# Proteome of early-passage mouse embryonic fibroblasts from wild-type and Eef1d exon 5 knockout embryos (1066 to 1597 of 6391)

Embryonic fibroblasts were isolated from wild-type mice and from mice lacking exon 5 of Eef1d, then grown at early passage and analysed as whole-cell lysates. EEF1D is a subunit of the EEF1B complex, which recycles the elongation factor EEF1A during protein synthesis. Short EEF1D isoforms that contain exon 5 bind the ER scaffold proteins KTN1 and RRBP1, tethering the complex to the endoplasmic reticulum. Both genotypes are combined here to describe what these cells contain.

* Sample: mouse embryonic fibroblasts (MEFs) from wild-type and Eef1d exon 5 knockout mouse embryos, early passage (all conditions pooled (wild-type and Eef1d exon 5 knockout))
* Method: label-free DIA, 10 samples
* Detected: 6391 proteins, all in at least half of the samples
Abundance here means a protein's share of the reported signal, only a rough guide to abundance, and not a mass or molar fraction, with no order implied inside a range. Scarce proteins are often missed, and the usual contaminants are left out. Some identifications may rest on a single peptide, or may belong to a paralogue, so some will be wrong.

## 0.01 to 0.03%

* Acad9
* Acadm
* Acads
* Acbd3
* Acot9
* Actl6a
* Actr1b
* Adk
* Adpgk
* Adprh
* Afap1
* Aimp2
* Alcam
* Aldh16a1
* Aldh7a1
* Alg10b
* Alg5
* Anapc2
* Ankrd13a
* Anp32b
* Anxa11
* Anxa8
* Ap1g1
* Ap2a1
* Ap2a2
* Arglu1
* Arhgap17
* Arhgef1
* Arhgef40
* Arih1
* Arpc3
* Arpin
* Atp5pb
* Atp6v0d1
* Atp6v1b2
* Atxn2l
* Basp1
* Bcap31
* Bcar1
* Bclaf1
* Blvra
* Bop1
* Bsg
* Capn1
* Carhsp1
* Casp3
* Cat
* Cbr1
* Cbx5
* Ccar2
* Ccdc124
* Ccdc22
* Cd109
* Cd81
* Cdc123
* Cdc16
* Cdc23
* Cdc5l
* Cdipt
* Cggbp1
* Chchd3
* Cherp
* Chmp2b
* Chmp4b
* Chp1
* Ckap5
* Cltb
* Cluh
* Cnih4
* Cnot9
* Col3a1
* Col6a1
* Comt
* Cops2
* Cops5
* Copz2
* Cotl1
* Cpne3
* Cpsf7
* Crkl
* Csnk2a1
* Cstb
* Cstf2
* Ctbp1
* Ctbp2
* Ctnna1
* Ctsa
* Cttn
* Cyb5b
* Cyfip2
* Cyp20a1
* Dazap1
* Dctn1
* Dctn3
* Ddah2
* Ddt
* Ddx10
* Ddx18
* Ddx19a
* Ddx42
* Ddx46
* Dera
* Dido1
* Dld
* Dnaja3
* Dnajc2
* Dnajc3
* Dnm2
* Drap1
* Drg1
* Ebna1bp2
* Echs1
* Edf1
* Eef1e1
* Efhd2
* Efl1
* Egfr
* Eif1ax
* Eif2a
* Eif2b5
* Eif3m
* Eif4e
* Emc6
* Emc8
* Emd
* Eny2
* Epm2aip1
* Ezr
* Fads1
* Faf2
* FAM120A
* Fam3c
* Fam98b
* Farp2
* Fbn1
* Fbxo38
* Fkbp5
* Flot1
* Fpgs
* Ftsj3
* Fundc2
* Fxr2
* Gapvd1
* Gar1
* Gcsh
* Gfus
* Gnb2
* Gnl1
* Gns
* Gpd2
* Gpx4
* Grpel1
* Gtf2e1
* Gtf2i
* Hadh
* Hat1
* Hdac4
* Hectd1
* Hk2
* Hnrnph2
* Hnrnpll
* Hp1bp3
* Hspb6
* Hspbp1
* Huwe1
* Iars2
* Ifitm3
* Ikbip
* Ilkap
* Imp3
* Ipo11
* Itpa
* Jak1
* Kif2a
* Kif4
* Kif5b
* Kpna3
* Kras
* Kyat3
* Lamtor1
* Lamtor2
* Larp4
* Lig1
* Lima1
* Lman2
* Lmod1
* Lnpep
* Lrpap1
* Lrrc40
* Lrrc47
* Lsm4
* Luc7l
* Macroh2a2
* Man1a1
* Manf
* Map1s
* Map2k1
* Map7d1
* Mcrip1
* Mcu
* Mical1
* Mlec
* Mov10
* Mpdu1
* Mpp1
* Mrpl24
* Mrpl44
* Mrps15
* Mrps22
* Msh6
* Msto1
* Mtrex
* Mvp
* Myef2
* Myo18a
* Naa10
* Naa20
* Nab2
* Ncam1
* Ncbp1
* Ndfip1
* Ndufb11
* Ndufb5
* Ndufb8
* Ndufs8
* Nes
* Nexn
* Nif3l1
* Nln
* Nmral1
* Nob1
* Noc2l
* Noc4l
* Nomo1
* Nop10
* Nop2
* Nploc4
* Nptn
* Nradd
* Nrbp1
* Nrdc
* Nsdhl
* Nudcd2
* Nudt3
* Nudt5
* Nudt9
* Nup107
* Nup160
* Nup37
* Nup50
* Nup88
* Nup98
* Nxn
* Ogdh
* Ogfod1
* Oxsr1
* Pacsin2
* Pafah1b3
* Park7
* Parn
* Parp1
* Parp3
* Pcnp
* Pelp1
* Pes1
* Pfdn1
* Pfdn6
* Pgam5
* Pgm1
* Pgm2
* Picalm
* Plaa
* Pld3
* Plekhf1
* Plin3
* Plod1
* Pmpca
* Polr3d
* Postn
* Ppig
* Ppih
* Ppm1g
* Ppme1
* Ppp1cb
* Ppp1cc
* Ppp1r18
* Ppp1r7
* Ppp4c
* Pqbp1
* Preb
* Prkaa1
* Prkar2a
* Prkar2b
* Prpf40a
* Prrc2c
* Psap
* Psma6
* Psmd8
* Psmf1
* Pspc1
* Ptpn23
* Pus7
* Pycr2
* Qki
* Rab21
* Rab5a
* Ranbp3
* Rbm17
* Rbm8a
* Rbp1
* Rbpms
* Rcc1
* Rdh11
* Rexo2
* Rfc5
* Rheb
* Rhoa
* Riok3
* Rnaseh2a
* Rnmt
* Rpa1
* Rpa2
* Rpa3
* Rpl29
* Rpl32
* Rpl35a
* Rpp30
* Rrm2
* Rrp9
* Rsl1d1
* RtcA
* S100a13
* Sart1
* Scamp3
* Sdc1
* Sdcbp
* Sec11a
* Sec23a
* Sec23ip
* Septin2
* Septin5
* Setd3
* Sf3a1
* Sf3a2
* Sgpl1
* Sh3gl1
* Sh3glb1
* Slc12a4
* Slc25a1
* Slc25a24
* Slc29a1
* Slc30a5
* Slc6a6
* Slc7a5
* Slco2a1
* Smarcb1
* Smc4
* Smchd1
* Smu1
* Smyd5
* Snap23
* Snrpa
* Snrpb2
* Snx12
* Snx2
* Snx4
* Snx5
* Son
* Spcs2
* Srp54
* Srp68
* Srpk1
* Srpra
* Srprb
* Srsf10
* Srsf6
* Sting1
* Sucla2
* Sugt1
* Supt5h
* Supt6h
* Swap70
* Tcerg1
* Tcof1
* Tgfb1i1
* Thoc1
* Thoc2
* Thoc3
* Thyn1
* Tm9sf4
* Tmem70
* Tnpo3
* Tomm34
* Top2b
* Tpd52
* Tpr
* Trap1
* Trim16
* Triobp
* Trip13
* Trmt112
* Tsfm
* Tsn
* Tuba4a
* Txlna
* Txndc9
* Txnl1
* Uap1
* Uba3
* Ube2j1
* Ube3a
* Ubl4a
* Ubqln2
* Ugp2
* Unc119b
* Uqcrb
* Uqcrc2
* Usp10
* Usp47
* Usp9x
* Utp14a
* Vamp8
* Vasp
* Vbp1
* Vta1
* Wasf2
* Wdr12
* Wdr18
* Wdr3
* Wdr43
* Wdr55
* Wdr75
* Wls
* Wnk1
* Xpnpep1
* Xpo5
* Xrn2
* Ybx1
* Ybx3

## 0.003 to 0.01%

* Abhd4
* Acadvl
* Adam10
* Adamts1
* Ago2
* Asl
* Atl3
* Brat1
* Cbr3
* Cdh2
* Chmp1a
* Cmtr1
* Col4a1
* Commd3
* Cops3
* Cpd
* Csnk1e
* Ddi2
* Decr1
* Eif2s3y
* Eloc
* Epha2
* Ero1a
* Etfdh
* Exoc3
* F3
* Faf1
* Fbn2
* Fkbp11
* Fkbp7
* Gfpt1
* Gnl3
* Golim4
* Golm1
* Hdhd2
* Igf2bp1
* Igf2bp2
* Il6st
* Impact
* Isca1
* Loxl1
* Lpcat3
* Lsm8
* Lss
* Man2a1
* Map3k20
* Mapk14
* Metap2
* Mtdh
* Mvk
* Myo1b
* Nans
* Nat10
* Ndufa2
* Nip7
* Nudt21
* Nudt4
* Obsl1
* Pbk
* Pdgfrb
* Pdk3
* Pgm3
* Pitpna
* Plbd2
* Polr1c
* Ppp1r12a
* Ptdss2
* Rap1gds1
* Rfc4
* Rock2
* Rpl21
* Rps26
* Sar1b
* Septin8
* Sf3b6
* Smc3
* Snx7
* Spata5
* Srsf2
* Stard13
* Stk24
* Stt3b
* Thrap3
* Timm50
* Tmx1
* Tmx3
* Tns2
* Tomm70
* Ube2c
* Ufsp2
* Unc45a
* Utp20
* Wdr61